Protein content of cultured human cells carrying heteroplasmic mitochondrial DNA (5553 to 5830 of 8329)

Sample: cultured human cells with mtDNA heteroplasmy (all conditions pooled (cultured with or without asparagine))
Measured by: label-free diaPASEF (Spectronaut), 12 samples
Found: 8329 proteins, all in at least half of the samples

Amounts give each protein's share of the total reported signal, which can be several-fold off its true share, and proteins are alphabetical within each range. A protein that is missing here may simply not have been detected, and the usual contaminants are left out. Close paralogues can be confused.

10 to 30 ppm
A8K0P2 (inorganic diphosphatase)
ABCC10
ABHD14B
ACAP2
ACBD6
ACD
ALAD
ALG12
AMFR
ANAPC10
ARHE
ARID4B
ARIH2
ARL5A
ASB3
BAG4
BANP
BRMS1L
C18orf21
C1D
C2CD2L
CA13
CACUL1
CASC3
CASP6
CCDC25
CCDC88A
CCDC92
CCND1
CCNYL1
CDCA5
CEP170B
CFDP1
CHMP1A
CHMP1B
CHUK
CIAO2B
CIBAR1
CINP
CISD1
CISD3
CKS1B
CLP1
COBLL1
COMMD5
COPRS
COX11
CRCP
CRY1
CSNK1E
CTBS
CTH
CUEDC1
CYP27A1
DCAF16
DDB2
DDX60L
DHPS
DHRS13
DHRSX
DIP2C
DLC1
DLG5
DMXL2
DNAJC21
DTNB
DVL2
EFEMP2
ELP2
ELP4
ENTPD5
EP300
EPB41L4A
EPC2
EPHX4
EPM2AIP1
ERCC1
ETAA1
FAM118B
FANCB
FANCI
FBXO11
FDX1
FDX2
FEM1B
FGFR1OP2
FKBP14
FPGS
FRS2
GCLC
GDF6
GINS2
GLS2
GPD1L
GPN2
GRK6
GTF2H5
H3-3A
HAUS5
HAUS6
HDAC6
HELZ2
HEMK2
HMBOX1
HMGXB4
HPS3
HSPG2
IDS
INO80C
IRF9
ITGB1BP1
ITM2C
ITPKA
KCMF1
KDELR1
KIAA1191
KIF11
KLHL9
KPTN
L3MBTL3
LDLRAP1
LIAT1
LMF1
LRCH2
LRIF1
LRP6
LRP8
LRRC16A
LRRC41
LTBP4
MAFF
MAP4K5
MAPK7
MCMBP
MDFIC
MED13
MED30
MED7
MFSD8
MGLL
MIB1
MIEN1
MKLN1
MMAA
MRI1
MSL1
MYH14
MYO7B
MZT2B
NAGPA
NAXD
NBEAL1
NCAPH2
NDUFB9
NDUFS7
NGLY1
NLRP1
NMT2
NPEPL1
NR2C1
NTHL1
NTMT1
NUMBL
ODF2
OMA1
ORAI1
OXR1
PAAF1
PAFAH1B3
PAPOLG
PCDHGB5
PCDHGB6
PDE4DIP
PDZD11
PEX1
PEX10
PEX26
PHAX
PIGH
PIGW
PIK3IP1
PIP4K2B
PLD5
POLE
POLE3
POLR3B
PPP1R14B
PPP2R5B
PRMT3
PYCRL
Q86T04 (Full-length cDNA clone CS0DJ014YO21 of T cells (Jurkat cell line) of Homo sapiens (human))
R3HDM4
RAB3IP
RABEP2
RAD17
RELL1
RGN
RGS7
RMDN2
RNF214
RNF34
RP9
RSRC1
SCAP
SCML2
SDK1
SETX
SEZ6L2
SIRT2
SLC22A3
SLC25A15
SLC44A2
SLC6A8
SLC6A9
SNX25
SNX7
SOS1
SPAST
SPOCK1
SPOUT1
SPPL2A
SPPL2B
SSNA1
STIM2
STING1
STRIP1
STX17
SUMO1
SUOX
SYNJ2
TADA3
TANC1
TAOK2
TAPBPL
TBCK
TEAD1
TEAD3
THUMPD3
TM7SF2
TMA16
TMED1
TMEM38B
TMEM94
TMEM98
TMTC4
TNIP1
TOPORS
TPMT
TRADD
TRAPPC12
TRAPPC6B
TRIM14
TRPS1
TSC22D2
TSG101
TTC13
TTI2
TXNDC9
UBE2G2
UBR3
ULBP3
UNK
UPP1
USP42
USP9Y
VIPAS39
VPS37C
WDR13
WWC1
XPR1
ZBTB47
ZER1
ZMAT2
ZNF131
ZNF414
ZNF592
ZNF768
ZYG11B